# tolQ, Biopolymer transport protein TolQ in Pseudomonas putida

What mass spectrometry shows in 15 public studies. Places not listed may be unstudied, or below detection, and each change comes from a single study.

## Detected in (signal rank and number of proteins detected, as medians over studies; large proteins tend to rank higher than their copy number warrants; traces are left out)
  cultured cells — #890 of 2000 (14 studies, middle half 780 to 940)

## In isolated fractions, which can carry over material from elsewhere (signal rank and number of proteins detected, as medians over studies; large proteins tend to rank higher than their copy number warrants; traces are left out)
  cultured cells, membranes — #610 of 2400 (1 study)

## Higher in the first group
  p-coumarate added to D-alanine and L-malate vs D-alanine and L-malate alone [engineered Pseudomonas putida KT2440 strain grown in M9 minimal medium]: 1.7x (n=3)